## Neurospora crassa ndk-1 – Nucleoside diphosphate kinase

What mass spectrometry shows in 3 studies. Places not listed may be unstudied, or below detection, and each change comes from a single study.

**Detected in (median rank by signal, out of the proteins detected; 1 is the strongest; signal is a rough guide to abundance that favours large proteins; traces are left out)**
- conidia	no. 160 of 3600 (1 study)
- mycelium	no. 220 of 3600 (1 study)
- cultured cells	no. 300 of 3200 (2 studies, 120 to 470)